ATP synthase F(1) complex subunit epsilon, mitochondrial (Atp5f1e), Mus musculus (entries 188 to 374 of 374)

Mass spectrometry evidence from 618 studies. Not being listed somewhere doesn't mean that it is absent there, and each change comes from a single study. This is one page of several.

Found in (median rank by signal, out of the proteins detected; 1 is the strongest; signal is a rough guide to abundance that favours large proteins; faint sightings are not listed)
* spleen B cells; no. 1600 of 5900 (2 studies, 1300 to 1900)
* RAW264.7 cells (Mus musculus with Streptococcus suis); no. 1100 of 2800 (1 study)
* LM3 cells; no. 1600 of 5800 (1 study)
* lung neutrophils; no. 1400 of 3800 (1 study)
* bone marrow neutrophils; no. 1300 of 3400 (1 study)
* bone marrow monocytes; no. 1400 of 4100 (1 study)
* cortical neurons; no. 1600 of 4800 (8 studies, middle half 730 to 2000)
* Pfa1 embryonic fibroblasts; no. 1200 of 2800 (1 study)
* NIH-3T3 cells; no. 1700 of 4900 (7 studies, 1100 to 2900)
* B16 cells; no. 1800 of 5600 (1 study)
* corpus callosum; no. 1700 of 5100 (2 studies, 970 to 2500)
* MH22a cells; no. 1900 of 6300 (1 study)
* frontal cortex; no. 1600 of 4200 (1 study)
* fibroblasts; no. 2200 of 7900 (1 study)
* forebrain; no. 2200 of 7600 (1 study)
* spermatogonia; no. 1900 of 5900 (2 studies, 1100 to 2800)
* small intestine; no. 2100 of 6900 (1 study)
* cytotoxic T cells; no. 2000 of 6400 (4 studies, 1700 to 2500)
* immortalized macrophages; no. 1500 of 3400 (2 studies, 850 to 2100)
* skin fibroblasts; no. 1900 of 5400 (1 study)
* Hoxb8-derived macrophages; no. 1800 of 5100 (2 studies, 1200 to 2500)
* lymph node T cells; no. 2200 of 7000 (1 study)
* Th2 cells; no. 2200 of 7100 (1 study)
* CLU177 cells; no. 1700 of 4100 (1 study)
* Ba/F3 cells; no. 2000 of 5700 (1 study)
* macrophages; no. 1900 of 5500 (2 studies, 860 to 3000)
* diaphragm; no. 2100 of 6100 (1 study)
* head; no. 2100 of 5800 (1 study)
* nucleus accumbens; no. 1200 of 1900 (1 study)
* lymph node fibroblastic reticular cells; no. 1500 of 2800 (1 study)
* pulmonary artery smooth muscle cells; no. 1300 of 2200 (1 study)
* LLC cells; no. 2200 of 5500 (1 study)
* urine; no. 1300 of 2000 (1 study)
* synovial fluid cells; no. 1700 of 3100 (1 study)
* pre-B cells; no. 1700 of 3100 (1 study)
* gastruloids; no. 2200 of 5000 (1 study)
* spermatocytes; no. 2600 of 7000 (1 study)
* spinal cord neural stem cells; no. 2300 of 5400 (1 study)
* ventral tegmental area; no. 1800 of 3200 (1 study)
* activated splenocytes; no. 2300 of 5000 (1 study)
* round spermatids; no. 2700 of 7000 (1 study)
* hippocampal neurons; no. 2900 of 8000 (1 study)
* reticulocytes; no. 1700 of 2700 (1 study)
* lung fibroblasts; no. 2800 of 7100 (1 study)
* colon epithelial cells; no. 2300 of 4700 (5 studies, 130 to 3900)
* B16-F10 cells; no. 3000 of 7400 (1 study)
* spleen T cells; no. 2000 of 3300 (1 study)
* alveolar type 2 cells; no. 2200 of 3700 (1 study)
* cortical neurons (Mus musculus with West Nile virus); no. 2500 of 4800 (1 study)
* back skin; no. 2300 of 3600 (1 study)
* bone marrow inflammatory monocytes; no. 3400 of 6700 (1 study)
* colon epithelium (Mus musculus with Citrobacter rodentium); no. 3700 of 6300 (1 study)

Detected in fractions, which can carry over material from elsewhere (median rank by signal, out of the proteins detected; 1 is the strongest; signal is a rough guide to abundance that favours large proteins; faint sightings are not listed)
* brown adipocytes, mitochondria; no. 54 of 3200 (1 study)
* small intestinal epithelial cells, membranes; no. 77 of 6400 (1 study)
* heart, decellularized extracellular matrix; no. 63 of 2600 (1 study)
* cortical neuron soma, soma; no. 130 of 5800 (1 study)
* mesothelial cells, membranes; no. 150 of 6000 (1 study)
* prefrontal cortex, synaptic membranes; no. 140 of 3100 (1 study)
* GT1-7 cells, mitochondria; no. 160 of 3400 (1 study)
* striatum, synaptic membranes; no. 150 of 2700 (2 studies, 110 to 190)
* inferior colliculus, synaptosome-enriched P2 fraction; no. 220 of 4700 (1 study)
* striatum, synaptic mitochondria; no. 100 of 1000 (1 study)
* striatum, synaptosomes; no. 290 of 7800 (1 study)
* bone marrow, membranes; no. 310 of 8500 (1 study)
* GT1-7 cells, light organelle pellet; no. 210 of 3500 (1 study)
* hepatic stellate cells, membranes; no. 240 of 3900 (1 study)
* heart, mitochondria; no. 120 of 860 (12 studies, middle half 74 to 170)
* brain, mitochondria; no. 200 of 2500 (2 studies, 42 to 350)
* hippocampus, synaptosomes; no. 340 of 6600 (2 studies, 280 to 410)
* skeletal muscle, mitochondria; no. 110 of 680 (2 studies, 62 to 160)
* brain, mitochondrial-derived vesicles; no. 87 of 330 (1 study)
* cerebral cortex, synaptosomes; no. 450 of 8100 (1 study)
* liver, membranes; no. 300 of 3500 (1 study)
* hippocampus, synaptic membranes; no. 290 of 2900 (1 study)
* cerebellum, synaptic membranes; no. 310 of 3000 (1 study)
* synaptosomes; no. 340 of 2300 (2 studies, 240 to 440)
* heart left ventricle, soluble fraction; no. 460 of 3800 (1 study)
* kidney, mitochondria; no. 320 of 1600 (1 study)
* retina photoreceptor segments, photoreceptor segments; no. 450 of 3000 (1 study)
* heart, membranes; no. 510 of 3800 (2 studies, 76 to 940)
* liver, mitochondria; no. 390 of 2200 (5 studies, 180 to 480)
* brain, myelin; no. 340 of 1600 (1 study)
* brown adipose tissue, mitochondria; no. 490 of 2900 (2 studies, 440 to 540)
* cortical neuron neurites, neurites; no. 690 of 4500 (1 study)
* small intestinal epithelial cells, cytosol; no. 730 of 4900 (1 study)
* cerebral cortex, synaptoneurosomes; no. 500 of 2300 (1 study)
* gonadal white adipocytes, culture medium; no. 940 of 6900 (1 study)
* stem cells, chromatin; no. 740 of 4300 (1 study)
* retina, membranes; no. 820 of 4200 (1 study)
* gastrocnemius muscle, soluble fraction; no. 860 of 4300 (1 study)
* primary hepatocytes, insoluble fraction; no. 630 of 2200 (1 study)
* brain and spinal cord, myelin; no. 1200 of 4400 (1 study)
* C2C12 cells, cytoplasm; no. 1700 of 6900 (1 study)
* cerebral cortex, cytosol; no. 2000 of 8200 (1 study)
* kidney, nuclear extract; no. 1900 of 7200 (1 study)

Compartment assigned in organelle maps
* mitochondrion; liver, E14TG2a cells, RAW264.7 cells

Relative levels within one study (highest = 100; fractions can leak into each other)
* heart 100, skeletal muscle 66, telencephalon 59, cerebellum 59, down to kidney 46
* kidney 100, lung 46, spleen 14, thymus 7
* skeletal muscle 100, muscle-tendon junction 96, tendon 26
* dorsal spinal cord 100, dorsal root ganglion 33, sciatic nerve 18, paw skin 13

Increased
* voluntary wheel running vs sedentary, female mice at ZT4 [biceps femoris muscle of young mice]: 1.9× (n=3)
* 4 weeks vs 1 week of age [brain of C57BL/6J mice]: 2.2× (n=9)
* DSS colitis day 38 vs healthy [decellularized extracellular matrix of colon from mice]: 2.5× (n=5)
* DSS colitis day 80 vs healthy [decellularized extracellular matrix of colon from mice]: 5.3× (n=5)
* CYLD-deficient vs wild-type, day 3 of reprogramming [mouse embryonic fibroblasts and early iPSC colonies during reprogramming with Yamanaka factors]: 1.9× (n=3)
* CYLD-deficient vs wild-type, day 4 of reprogramming [mouse embryonic fibroblasts and early iPSC colonies during reprogramming with Yamanaka factors]: 1.6× (n=3)
* day 3 vs day 0 of reprogramming, CYLD-deficient [mouse embryonic fibroblasts and early iPSC colonies during reprogramming with Yamanaka factors]: 1.6× (n=3)
* cycloheximide (9 h) vs untreated (9 h) [cultured early preimplantation embryos of mice]: 3.5× (n=2)
* wild-type LSD1 rescue vs Lsd1 knockout [mouse CCE embryonic stem cells]: 1.5× (n=4)
* catalytic-mutant LSD1 (A540E/K662A) rescue vs Lsd1 knockout [mouse CCE embryonic stem cells]: 1.6× (n=4)
* COX10 knockout vs wild type [gastrocnemius muscle of adult male mice]: 2.2× (n=3)
* 72 h vs 0 h [mouse embryonic stem cell-derived gastruloids]: 1.6× (n=3)
* 4 weeks vs 1 week of age [kidney of C57BL/6J mice]: 2.4× (n=10)
* 4 weeks vs 1 week of age [liver of C57BL/6J mice]: 1.5× (n=10)
* with gut microbiota vs germ-free, both fed high oleic safflower oil diet [liver of mice]: 1.7× (n=5)
* osmotic stress (sucrose 450 mosm/L, 24 h) vs control medium, both mock transfected [mouse embryonic fibroblast (MEF) cells]: 1.6× (n=5)
* E15.5 vs E14 [neocortex lysate of CD-1 mice]: 1.8× (n=3)
* 24 h 2D culture of primary hepatocytes vs whole liver [primary hepatocytes isolated from liver of adult male C57BL/6NTac mice and 2D-cultured vs liver of adult male C57BL/6NTac mice]: quantified only in Cultured 24 h (n=8)
* cold (5 °C) vs thermoneutral (30 °C), 3 weeks [subcutaneous white adipose tissue of male C57BL/6J mice]: 1.7× (n=5)

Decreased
* high-fat diet vs regular chow diet, 6 months [aorta of Ldlr-deficient mice]: 1.7× (n=4)
* activated vs naive [primary B cells from mouse lymph nodes]: 2.7× (n=3)
* LPS and IL-4 (24 h) vs naive [CD19+ B cells sorted from lymph nodes of adult C57BL/6 mice]: 1.7× (n=3)
* anti-IgM (40 h) vs naive [B cells purified from lymph nodes of adult C57BL/6 mice]: 1.6× (n=3)
* Compound 27 Elovl1 inhibitor (7 days) vs vehicle [membrane fraction of bone marrow cells from INR leukemic mice co-cultured with bone marrow endothelial cells]: 7.5× (n=3)
* LPS (24 h) vs untreated, wild type [bone marrow-derived macrophages from mice]: 7.7× (n=3)
* Fa2h knockout vs wild type, at 13 months of age [myelin purified from brains of mice]: 1.4× (n=3)
* FOXK1 overexpression vs empty vector, non-stimulated [primary CD4+ T cells from mice transduced with a Foxk1 vector vs primary CD4+ T cells from mice transduced with an empty vector]: 1.8× (n=4)
* DSS colitis day 10 vs healthy [decellularized extracellular matrix of colon from mice]: 2.8× (n=5)
* wild-type C. rodentium-attached cells (6 dpi) vs uninfected [EpCAM+ colonic epithelial cells sorted from distal colon of C57BL/6 mice]: 1.8× (n=3)
* CRM12 C. rodentium-attached cells (6 dpi) vs uninfected [EpCAM+ colonic epithelial cells sorted from distal colon of C57BL/6 mice]: 1.4× (n=3)
* Usp30 knockout vs wild type, IL-2 maintained [in vitro activated cytotoxic T lymphocytes from mouse, maintained in IL-2]: 4.2× (n=4)
* Usp30 knockout vs wild type, both restimulated with anti-CD3 for 4.5 h [in vitro activated cytotoxic T lymphocytes from mouse, maintained in IL-2]: 3.1× (n=4)
* Usp30 knockout vs wild type, both restimulated with anti-CD3 for 4.5 h plus cycloheximide [in vitro activated cytotoxic T lymphocytes from mouse, maintained in IL-2]: 4.2× (n=4)
* epiblast-like stem cells (72 h) vs 2iL ground state [mouse E14Tg2a embryonic stem cells]: 1.7× (n=3)
* 2iL to serum/LIF for 7 days vs 2iL [mouse E14Tg2a embryonic stem cells]: 1.7× (n=3)
* Lsd1 knockout vs wild type [mouse CCE embryonic stem cells]: 1.6× (n=4)
* 120 h vs 0 h [mouse embryonic stem cell-derived gastruloids]: 1.6× (n=3)
* nephrin immunization vs PBS control [isolated glomeruli from kidneys of mice]: 1.9× (n=6)
* medium from Atg7 knockout adipocytes vs medium from wild type adipocytes, both on high-fat diet [medium conditioned for 24 h by gonadal white adipose tissue adipocytes from high-fat-diet-fed mice]: 1.7× (n=4)
* heterozygous Chchd10 mutant knock-in vs wild type [heart tissue of mice]: 2.5× (n=4)
* Polrmt knockout vs control [Percoll-purified mitochondria from hearts of mice]: 1.7× (n=9)
* Mterf4 knockout vs control [Percoll-purified mitochondria from hearts of mice]: 2.4× (n=4)
* Barth syndrome model vs wild type, both given solvent [heart tissue of mice]: 2.8× (n=3)
* AAV wild-type Rbm20 vs PBS, in wild-type mice [hearts of mice]: 1.4× (n=4)
* Rbm20 P635L knock-in vs wild type [NP-40 soluble fraction of left ventricles of 14-17 week old mice]: 1.5× (n=6)
* Rbm20 R636Q knock-in vs wild type [NP-40 soluble fraction of left ventricles of 14-17 week old mice]: 1.9× (n=6)
* Rbm20 knockout vs wild type [NP-40 soluble fraction of left ventricles of 14-17 week old mice]: 1.3× (n=4)
* chronic restraint stress vs no stress, both on control diet [hippocampus of adult male C57BL/6 mice]: quantified only in control (n=8)
* unilateral ureteral obstruction vs sham operation [kidney of adult mice]: 2.9× (n=5)
* ischemia-reperfusion injury vs sham, both on control diet [kidney of male mice]: 1.6× (n=3)
* ischemia-reperfusion injury vs sham, both on methionine-deprived diet [kidney of male mice]: 2× (n=3)
* postnatal day 30 vs postnatal day 1, wild type [whole lenses of postnatal day 30 C57BL/6J mice vs whole lenses of postnatal day 1 C57BL/6J mice]: 2.3× (n=3)
* SEKI melanoma xenograft cachexia vs tumour-free controls, females [liver of BALB/c nude mice]: 1.5× (n=2)
* hepatocyte Tsc1 knockout with RagA GTP vs wild type [livers of adult female mice after 24 h fasting]: 1.3× (n=4)
* advanced NASH (fibrotic) vs normal [liver of mice]: 1.6× (n=8)
* high-fat diet vs normal chow diet [liver of mice]: 1.5× (n=8)
* Neisseria OMVs (50 µg/mL, 24 h) vs PBS [mouse macrophages in culture]: 1.5× (n=3)
* day 21 vs day 7 of osteogenic differentiation [matrix vesicles isolated from extracellular matrix of MC3T3-E1 mouse osteoblast cultures]: 2.4× (n=3)
* valinomycin vs vehicle [mouse NIH-3T3 fibroblasts]: 1.8× (n=3)
* postnatal day 5 vs day 2 [oocytes isolated from mouse ovaries]: 1.9× (n=6)
* Pkp2 conditional knockout vs control [right ventricle of mice]: 1.8× (n=5)
* chronic hypoxia vs standard chow diet (normoxia) [right ventricle of adult mice]: 2.3× (n=4)
* early pachytene vs zygotene spermatocytes [sorted male germ cells from mouse testis]: 2.5× (n=3)
* smooth muscle-specific LRP1 knockout vs wild type [superior mesenteric artery of 14-week-old mice]: 1.8× (n=4)

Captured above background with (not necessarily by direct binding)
* anti-EZH2 pull-down vs IgG control [immunoprecipitates from the cytoplasmic fraction of mouse B16 melanoma cells]: quantified only in EZH2 IP (n=3)
* Twinkle-APEX2 vs empty vector [APEX2 proximity-labelling streptavidin pull-downs from mouse C2C12 myoblasts]: quantified only in Twinkle-APEX2 (n=3)
* anti-GR pull-down vs IgG pull-down, in wild-type cells [anti-GR ChIP pull-downs from mouse embryonic fibroblasts]: quantified only in wild-type GR (n=3)
* BMAL1 pull-down vs IgG control, ZT7 [chromatin immunoprecipitates from formaldehyde-crosslinked lung of C57BL/6N mice]: quantified only in BMAL1 ZT7 (n=3)
* CLOCK pull-down vs IgG control, ZT7 [chromatin immunoprecipitates from formaldehyde-crosslinked lung of C57BL/6N mice]: quantified only in CLOCK ZT7 (n=3)

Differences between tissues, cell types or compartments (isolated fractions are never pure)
* MDVs vs parental mitochondria, PINK1 wild-type [Mus musculus brain]: 12× higher (n=3)
* MDVs vs parental mitochondria, PINK1 knockout [Mus musculus brain]: 16× higher (n=3)
* dorsal spinal cord vs dorsal root ganglia [Mus musculus]: 3× higher (n=6)
* heart vs brown adipose tissue [Mus musculus mitochondria]: 6.8× higher (n=5)
* heart vs skeletal muscle [Mus musculus]: 1.5× higher (n=4)
* kidney vs brain [Mus musculus]: 1.5× higher (n=2)
* kidney vs brain [Mus musculus]: 1.4× higher (n=2)
* kidney vs liver, ZT7 [Mus musculus nuclear extract]: 2.3× higher (n=3)
* kidney vs liver, ZT10 [Mus musculus nuclear extract]: 2× higher (n=3)
* left atrium vs left ventricle [heart tissue of mice]: 1.8× lower (n=3)
* lung vs kidney [Mus musculus]: 2.5× lower (n=3)
* lung vs liver, ZT10 [Mus musculus nuclear extract]: 4.4× lower (n=3)
* outer nuclear layer vs photoreceptor segments, in control mice [Mus musculus]: 10× lower (n=6)
* right atrium vs right ventricle [heart tissue of mice]: 2.3× lower (n=3)
* epithelial cell-enriched fraction vs whole jejunum tissue [Mus musculus]: 1.6× higher (n=9)
* tendon vs central muscle [soleus muscle of mice, dissected into parts]: 3.6× lower (n=4)
* tendon vs muscle-tendon junction [soleus muscle of mice, dissected into parts]: 3.9× lower (n=4)
* thymus vs spleen [Mus musculus]: 2× lower (n=3)